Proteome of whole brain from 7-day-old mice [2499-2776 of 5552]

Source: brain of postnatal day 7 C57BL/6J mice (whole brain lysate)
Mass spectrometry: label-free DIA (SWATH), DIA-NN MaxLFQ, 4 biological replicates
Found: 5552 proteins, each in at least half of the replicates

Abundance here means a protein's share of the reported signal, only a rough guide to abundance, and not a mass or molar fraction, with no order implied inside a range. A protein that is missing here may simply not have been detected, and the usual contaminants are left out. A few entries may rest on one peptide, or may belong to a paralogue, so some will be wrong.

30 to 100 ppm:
Aaas (Aladin) [P58742]; Abcf1 (ATP-binding cassette sub-family F member 1) [Q6P542]; Abhd10 (Palmitoyl-protein thioesterase ABHD10, mitochondrial) [Q6PE15]; Abhd11 (sn-1-specific diacylglycerol lipase ABHD11) [Q8K4F5]; Abhd17b (Alpha/beta hydrolase domain-containing protein 17B) [Q7M759]; Acbd6 (Acyl-CoA-binding domain-containing protein 6) [Q9D061]; Acsl5 (Long-chain-fatty-acid--CoA ligase 5) [Q8JZR0]; Actr3b/Actr3 (Actin-related protein 3B) [Q641P0]; Acyp1 (Acylphosphatase-1) [P56376]; Adcy5 (Adenylate cyclase type 5) [P84309]; Adgrb1 (Adhesion G protein-coupled receptor B1) [Q3UHD1].
Adgrl2 (Adhesion G protein-coupled receptor L2) [Q8JZZ7]; Ado (2-aminoethanethiol dioxygenase) [Q6PDY2]; Afap1 (Actin filament-associated protein 1) [Q80YS6]; Afg3l1 (Mitochondrial inner membrane m-AAA protease component AFG3L1) [Q920A7]; Agpat5 (1-acyl-sn-glycerol-3-phosphate acyltransferase epsilon) [Q9D1E8]; Agrn (Agrin) [A2ASQ1]; Aldh3a2 (Aldehyde dehydrogenase family 3 member A2) [P47740]; Apoa4 (Apolipoprotein A-IV) [P06728]; Aqp4 (Aquaporin-4) [P55088]; Araf/Braf/Raf1 (Serine/threonine-protein kinase A-Raf) [P04627]; Armc8 (Armadillo repeat-containing protein 8) [Q9DBR3].
Asns (Asparagine synthetase [glutamine-hydrolyzing]) [Q61024]; Atg3 (Ubiquitin-like-conjugating enzyme ATG3) [Q9CPX6]; Atrn (Attractin) [Q9WU60]; Bace1 (Beta-secretase 1) [P56818]; Bag5 (BAG family molecular chaperone regulator 5) [Q8CI32]; Baz1b (Tyrosine-protein kinase BAZ1B) [Q9Z277]; Bcl2l13 (Bcl-2-like protein 13) [P59017]; Brsk1 (Serine/threonine-protein kinase BRSK1) [Q5RJI5]; Cbr4 (3-oxoacyl-[acyl-carrier-protein] reductase) [Q91VT4]; Cbs (Cystathionine beta-synthase) [Q91WT9]; Cc2d1a (Coiled-coil and C2 domain-containing protein 1A) [Q8K1A6].
Ccdc88a (Girdin) [Q5SNZ0]; Cdc16 (Cell division cycle protein 16 homolog) [Q8R349]; Cdh4 (Cadherin-4) [P39038]; Cdip1 (Cell death-inducing p53-target protein 1) [Q9DB75]; Chmp2b (Charged multivesicular body protein 2b) [Q8BJF9]; Clns1a (Methylosome subunit pICln) [Q61189]; Cmpk2 (UMP-CMP kinase 2, mitochondrial) [Q3U5Q7]; Cnksr2 (Connector enhancer of kinase suppressor of ras 2) [Q80YA9]; Col12a1 (Collagen alpha-1(XII) chain) [Q60847]; Col18a1 (Collagen alpha-1(XVIII) chain) [P39061]; Coro2b (Coronin-2B) [Q8BH44].
Cpeb4 (Cytoplasmic polyadenylation element-binding protein 4) [Q7TN98]; Cpne8 (Copine-8) [Q9DC53]; Crot (Peroxisomal carnitine O-octanoyltransferase) [Q9DC50]; Cryz (Quinone oxidoreductase) [P47199]; Csdc2 (Cold shock domain-containing protein C2) [Q91YQ3]; Csrp1 (Cysteine and glycine-rich protein 1) [P97315]; Cthrc1 (Collagen triple helix repeat-containing protein 1) [Q9D1D6]; Cul2 (Cullin-2) [Q9D4H8]; Cyp46a1 (Cholesterol 24-hydroxylase) [Q9WVK8]; Czib (CXXC motif containing zinc binding protein) [Q8BHG2]; D430041D05Rik (RIKEN cDNA D430041D05 gene) [A0A2R8VKG2].
Dab2ip (Disabled homolog 2-interacting protein) [Q3UHC7]; Dcps (m7GpppX diphosphatase) [Q9DAR7]; Dgke (Diacylglycerol kinase epsilon) [Q9R1C6]; Dhcr24 (Delta(24)-sterol reductase) [Q8VCH6]; Dhx30 (ATP-dependent RNA helicase DHX30) [Q99PU8]; Dip2a (Disco-interacting protein 2 homolog A) [Q8BWT5]; Dmwd (Dystrophia myotonica WD repeat-containing protein) [Q08274]; Dock11/Dock9 (Dedicator of cytokinesis protein 11) [A2AF47]; Dock7/Dock6 (Dedicator of cytokinesis protein 7) [Q8R1A4]; Dpm3 (Dolichol-phosphate mannosyltransferase subunit 3) [Q9D1Q4]; Drap1 (Dr1-associated corepressor) [Q9D6N5].
Dus3l (tRNA-dihydrouridine(47) synthase [NAD(P)(+)]-like) [Q91XI1]; Echdc2 (Enoyl-CoA hydratase domain-containing protein 2, mitochondrial) [Q3TLP5]; Edc4 (Enhancer of mRNA-decapping protein 4) [Q3UJB9]; Edil3 (EGF-like repeat and discoidin I-like domain-containing protein 3) [O35474]; Efhd2 (EF-hand domain-containing protein D2) [Q9D8Y0]; Eif1/Eif1b (Eukaryotic translation initiation factor 1) [P48024]; Eif4g3 (Eukaryotic translation initiation factor 4 gamma 3) [Q80XI3]; Eif5b (Eukaryotic translation initiation factor 5B) [Q05D44]; Elmod1 (ELMO domain-containing protein 1) [Q3V1U8]; Esyt2 (Extended synaptotagmin-2) [Q3TZZ7]; Evl (Ena/VASP-like protein) [P70429].
Faf1 (FAS-associated factor 1) [P54731]; Fahd2a (Oxaloacetate tautomerase Fahd2a, mitochondrial) [Q3TC72]; Fam3c (Protein FAM3C) [Q91VU0]; Fbxo3 (F-box only protein 3) [Q9DC63]; Fermt2 (Fermitin family homolog 2) [Q8CIB5]; Flii (Protein flightless-1 homolog) [Q9JJ28]; Flna (Filamin-A) [Q8BTM8]; Fn1 (Fibronectin) [P11276]; Fry (Protein furry homolog) [E9Q8I9]; Fut8 (Alpha-(1,6)-fucosyltransferase) [Q9WTS2]; Fxr1 (RNA-binding protein FXR1) [Q61584].
Fyttd1 (UAP56-interacting factor) [Q91Z49]; Gad2 (Glutamate decarboxylase 2) [P48320]; Gadd45gip1 (Large ribosomal subunit protein mL64) [Q9CR59]; Galk1 (Galactokinase) [Q9R0N0]; Galnt2 (Polypeptide N-acetylgalactosaminyltransferase 2) [Q6PB93]; Gga3/Gga1 (ADP-ribosylation factor-binding protein GGA3) [Q8BMI3]; Gm597 (Predicted gene 597) [E9Q8J5]; Gmppb (Mannose-1-phosphate guanylyltransferase catalytic subunit beta) [Q8BTZ7]; Gmpr2/Gmpr (GMP reductase 2) [Q99L27]; Golga7 (Golgin subfamily A member 7) [Q91W53]; Gpsm2 (G-protein-signaling modulator 2) [Q8VDU0].
Gpx7 (Glutathione peroxidase 7) [Q99LJ6]; Gtf2i (General transcription factor II-I) [Q9ESZ8]; Gyg1 (Glycogenin-1) [Q9R062]; Hdac2 (Histone deacetylase 2) [P70288]; Hdlbp (Vigilin) [Q8VDJ3]; Hexa (Beta-hexosaminidase subunit alpha) [P29416]; Hibadh (3-hydroxyisobutyrate dehydrogenase, mitochondrial) [Q99L13]; Hmg20a (High mobility group protein 20A) [Q9DC33]; Iah1 (Isoamyl acetate-hydrolyzing esterase 1 homolog) [Q9DB29]; Ids (Iduronate 2-sulfatase) [Q08890]; Ier3ip1 (Immediate early response 3-interacting protein 1) [Q9CR20].
Iscu (Iron-sulfur cluster assembly enzyme ISCU) [Q9D7P6]; Isoc2a (Isochorismatase domain-containing protein 2A) [P85094]; Itpr1 (Inositol 1,4,5-trisphosphate-gated calcium channel ITPR1) [P11881]; Itpr3 (Inositol 1,4,5-trisphosphate-gated calcium channel ITPR3) [P70227]; Jcad (Junctional cadherin 5-associated protein) [Q5DTX6]; Kifbp (KIF-binding protein) [Q6ZPU9]; Larp1 (La-related protein 1) [Q6ZQ58]; Lonp2 (Lon protease homolog 2, peroxisomal) [Q9DBN5]; Lrfn4 (Leucine-rich repeat and fibronectin type-III domain-containing protein 4) [Q80XU8]; Lrp2 (Low-density lipoprotein receptor-related protein 2) [A2ARV4]; Lrp8 (Low-density lipoprotein receptor-related protein 8) [Q924X6].
Lrrc8a (Volume-regulated anion channel subunit LRRC8A) [Q80WG5]; Lta4h (Leukotriene A-4 hydrolase) [P24527]; Ly6e (Lymphocyte antigen 6E) [Q64253]; Maged1 (Melanoma-associated antigen D1) [Q9QYH6]; Map1lc3b (Microtubule-associated protein 1 light chain 3 beta) [Q9CQV6]; Map7d1 (MAP7 domain-containing protein 1) [A2AJI0]; Mark1 (Serine/threonine-protein kinase MARK1) [Q8VHJ5]; Mcrip1 (Mapk-regulated corepressor-interacting protein 1) [Q3UGS4]; Metap2 (Methionine aminopeptidase 2) [O08663]; Mia2 (Melanoma inhibitory activity protein 2) [Q91ZV0]; Mical3 ([F-actin]-monooxygenase MICAL3) [Q8CJ19].
Mipep (Mitochondrial intermediate peptidase) [A6H611]; Mmut (Methylmalonyl-CoA mutase, mitochondrial) [P16332]; Mrc1 (Macrophage mannose receptor 1) [Q61830]; Mrpl22 (Large ribosomal subunit protein uL22m) [Q8BU88]; Mrpl39 (Large ribosomal subunit protein mL39) [Q9JKF7]; Mrpl40 (Large ribosomal subunit protein mL40) [Q9Z2Q5]; Mrpl49 (Large ribosomal subunit protein mL49) [Q9CQ40]; Mrpl53 (Large ribosomal subunit protein mL53) [Q9D1H8]; Mrps17 (Small ribosomal subunit protein uS17m) [Q9CQE3]; Mrps26 (Small ribosomal subunit protein mS26) [Q80ZS3]; Mrps5 (Small ribosomal subunit protein uS5m) [Q99N87].
Mrps6 (Small ribosomal subunit protein bS6m) [P58064]; Msi2 (RNA-binding protein Musashi homolog 2) [Q920Q6]; Mtmr2 (Phosphatidylinositol-3,5-bisphosphate 3-phosphatase MTMR2) [Q9Z2D1]; Mtor (Serine/threonine-protein kinase mTOR) [Q9JLN9]; Mycbp2 (E3 ubiquitin-protein ligase MYCBP2) [Q7TPH6]; Myg1 (MYG1 exonuclease) [Q9JK81]; Myo1c (Unconventional myosin-Ic) [Q9WTI7]; Naa35 (N-alpha-acetyltransferase 35, NatC auxiliary subunit) [Q6PHQ8]; Nagk (N-acetyl-D-glucosamine kinase) [Q9QZ08]; Ncbp1 (Nuclear cap-binding protein subunit 1) [Q3UYV9]; Ndufaf7 (Protein arginine methyltransferase NDUFAF7, mitochondrial) [Q9CWG8].
Nectin2 (Nectin-2) [P32507]; Nfix/Nfia (Nuclear factor 1 X-type) [P70257]; Nhp2 (H/ACA ribonucleoprotein complex subunit 2) [Q9CRB2]; Nipa1 (Magnesium transporter NIPA1) [Q8BHK1]; Nmt2 (Glycylpeptide N-tetradecanoyltransferase 2) [O70311]; Nploc4 (Nuclear protein localization protein 4 homolog) [P60670]; Nt5c (5'(3')-deoxyribonucleotidase, cytosolic type) [Q9JM14]; Nudcd3 (NudC domain-containing protein 3) [Q8R1N4]; Opa3 (Optic atrophy 3 protein homolog) [Q505D7]; Ormdl2 (ORM1-like protein 2) [Q9CQZ0]; Oxa1l (Mitochondrial inner membrane protein OXA1L) [Q8BGA9].
Pde10a (cAMP and cAMP-inhibited cGMP 3',5'-cyclic phosphodiesterase 10A) [Q8CA95]; Pdp1 ([Pyruvate dehydrogenase [acetyl-transferring]]-phosphatase 1, mitochondrial) [Q3UV70]; Pex5 (Peroxisomal targeting signal 1 receptor) [O09012]; Pik3cg (Phosphatidylinositol 4,5-bisphosphate 3-kinase catalytic subunit gamma isoform) [Q9JHG7]; Pitpnb (Phosphatidylinositol transfer protein beta isoform) [P53811]; Pitrm1 (Presequence protease, mitochondrial) [Q8K411]; Pkp4 (Plakophilin-4) [Q68FH0]; Plbd2 (Putative phospholipase B-like 2) [Q3TCN2]; Plrg1 (Pleiotropic regulator 1) [Q922V4]; Plscr3 (Phospholipid scramblase 3) [Q9JIZ9]; Plxna3 (Plexin-A3) [P70208].
Plxnb1 (Plexin-B1) [Q8CJH3]; Pmm1 (Phosphomannomutase 1) [O35621]; Pnma8b (PNMA family member 8B) [G3X9N3]; Pnp (Purine nucleoside phosphorylase) [P23492]; Polr2a (DNA-directed RNA polymerase II subunit RPB1) [P08775]; Polr2l (DNA-directed RNA polymerases I, II, and III subunit RPABC5) [P62876]; Ppp2r2c/Ppp2r2d (Serine/threonine-protein phosphatase 2A 55 kDa regulatory subunit B gamma isoform) [Q8BG02]; Ppt1 (Palmitoyl-protein thioesterase 1) [O88531]; Prkag2 (5'-AMP-activated protein kinase subunit gamma-2) [Q91WG5]; Prpf3 (U4/U6 small nuclear ribonucleoprotein Prp3) [Q922U1]; Prpf31 (U4/U6 small nuclear ribonucleoprotein Prp31) [Q8CCF0].
Prpf38a (Pre-mRNA-splicing factor 38A) [Q4FK66]; Prxl2b (Prostamide/prostaglandin F synthase) [Q9DB60]; Psmf1 (Proteasome inhibitor PI31 subunit) [Q8BHL8]; Ptpn1 (Tyrosine-protein phosphatase non-receptor type 1) [P35821]; Ptpn23 (Tyrosine-protein phosphatase non-receptor type 23) [Q6PB44]; Ptpn9 (Tyrosine-protein phosphatase non-receptor type 9) [O35239]; Pum1 (Pumilio homolog 1) [Q80U78]; Q91V76 (Ester hydrolase C11orf54 homolog); Rab11fip5 (Rab11 family-interacting protein 5) [Q8R361]; Rabep1 (Rab GTPase-binding effector protein 1) [O35551]; Rae1 (mRNA export factor) [Q8C570].
Ranbp3 (Ran-binding protein 3) [Q9CT10]; Rap1gap (Rap1 GTPase-activating protein 1) [A2ALS5]; Rapgef4 (Rap guanine nucleotide exchange factor 4) [Q9EQZ6]; Rnf126 (E3 ubiquitin-protein ligase RNF126) [Q91YL2]; Rp2 (Protein XRP2) [Q9EPK2]; Rps6ka3/Rps6ka2 (Ribosomal protein S6 kinase alpha-3) [P18654]; Rptor (Regulatory-associated protein of mTOR) [Q8K4Q0]; Saraf (Store-operated calcium entry-associated regulatory factor) [Q8R3Q0]; Sec61a2 (Protein transport protein Sec61 subunit alpha isoform 2) [Q9JLR1]; Selenof (Selenoprotein F) [Q9ERR7]; Sephs2 (Selenide, water dikinase 2) [P97364].
Septin8 (Septin-8) [Q8CHH9]; Serpina1a/Serpina1c (Alpha-1-antitrypsin 1-1) [P07758]; Sirt2 (NAD-dependent protein deacetylase sirtuin-2) [Q8VDQ8]; Slc22a23 (Solute carrier family 22 member 23) [Q3UHH2]; Slc25a10 (Mitochondrial dicarboxylate carrier) [Q9QZD8]; Slc25a46 (Mitochondrial outer membrane protein SLC25A46) [Q9CQS4]; Slc25a51 (Mitochondrial nicotinamide adenine dinucleotide transporter SLC25A51) [Q5HZI9]; Slc27a3 (Long-chain fatty acid transport protein 3) [O88561]; Slc35b1 (Solute carrier family 35 member B1) [P97858]; Slc39a6 (Zinc transporter ZIP6) [Q8C145]; Slc44a2 (Choline transporter-like protein 2) [Q8BY89].
Sltm (SAFB-like transcription modulator) [Q8CH25]; Smad2 (Mothers against decapentaplegic homolog 2) [Q62432]; Smc1a (Structural maintenance of chromosomes protein 1A) [Q9CU62]; Smpd2 (Sphingomyelin phosphodiesterase 2) [O70572]; Snx2 (Sorting nexin-2) [Q9CWK8]; Snx4 (Sorting nexin-4) [Q91YJ2]; Spin1 (Spindlin-1) [Q61142]; Srgap1 (SLIT-ROBO Rho GTPase-activating protein 1) [Q91Z69]; Srr (Serine racemase) [Q9QZX7]; Ssbp1 (Single-stranded DNA-binding protein, mitochondrial) [Q9CYR0]; Ssr3 (Translocon-associated protein subunit gamma) [Q9DCF9].
Stk39 (STE20/SPS1-related proline-alanine-rich protein kinase) [Q9Z1W9]; Strn3 (Striatin-3) [Q9ERG2]; Sts (Steryl-sulfatase) [P50427]; Suclg2 (Succinate--CoA ligase [GDP-forming] subunit beta, mitochondrial) [Q9Z2I8]; Sugp2 (SURP and G-patch domain-containing protein 2) [Q8CH09]; Suox (Sulfite oxidase, mitochondrial) [Q8R086]; Supt6h (Transcription elongation factor SPT6) [Q62383]; Tacc2 (Transforming acidic coiled-coil-containing protein 2) [Q9JJG0]; Tanc2 (Protein TANC2) [A2A690]; Taok2 (Serine/threonine-protein kinase TAO2) [Q6ZQ29]; Tbl2 (Transducin beta-like protein 2) [Q9R099].
Tceal5 (Transcription elongation factor A protein-like 5) [Q8CCT4]; Tenm3 (Teneurin-3) [Q9WTS6]; Tgfb3 (Transforming growth factor beta-3 proprotein) [P17125]; Thnsl1 (Threonine synthase-like 1) [Q8BH55]; Thsd7a (Thrombospondin type-1 domain-containing protein 7A) [Q69ZU6]; Tial1 (Nucleolysin TIAR) [P70318]; Tiprl (TIP41-like protein) [Q8BH58]; Tjp1 (Tight junction protein 1) [P39447]; Tkfc (Triokinase/FMN cyclase) [Q8VC30]; Tmem14c (Transmembrane protein 14C) [Q9CQN6]; Tmem63b (Mechanosensitive cation channel TMEM63B) [Q3TWI9].
Tmpo (Lamina-associated polypeptide 2, isoforms alpha/zeta) [Q61033]; Tom1l2 (TOM1-like protein 2) [Q5SRX1]; Tp53bp1 (TP53-binding protein 1) [P70399]; Tpm2 (Tropomyosin beta chain) [P58774]; Tpp1 (Tripeptidyl-peptidase 1) [O89023]; Tpr (Nucleoprotein TPR) [F6ZDS4]; Trappc2l (Trafficking protein particle complex subunit 2-like protein) [Q9JME7]; Tsfm (Elongation factor Ts, mitochondrial) [Q9CZR8]; Tubg1 (Tubulin gamma-1 chain) [P83887]; Txndc9 (Thioredoxin domain-containing protein 9) [Q9CQ79]; U2surp (U2 snRNP-associated SURP motif-containing protein) [Q6NV83].
Uba3 (NEDD8-activating enzyme E1 catalytic subunit) [Q8C878]; Ube2e3 (Ubiquitin-conjugating enzyme E2 E3) [P52483]; Ube2q1 (Ubiquitin-conjugating enzyme E2 Q1) [Q7TSS2]; Ube2r2 (Ubiquitin-conjugating enzyme E2 R2) [Q6ZWZ2]; Ufd1 (Ubiquitin recognition factor in ER-associated degradation protein 1) [P70362]; Unc119 (Protein unc-119 homolog A) [Q9Z2R6]; Vbp1 (Prefoldin subunit 3) [P61759]; Vps11 (Vacuolar protein sorting-associated protein 11 homolog) [Q91W86]; Vps16 (Vacuolar protein sorting-associated protein 16 homolog) [Q920Q4]; Vps33a (Vacuolar protein sorting-associated protein 33A) [Q9D2N9]; Wdr13 (WD repeat-containing protein 13) [Q91V09].
Wdr54 (WD repeat-containing protein 54) [Q9R0D8]; Wipi2 (WD repeat domain phosphoinositide-interacting protein 2) [Q80W47]; Wnk2 (Serine/threonine-protein kinase WNK2) [Q3UH66].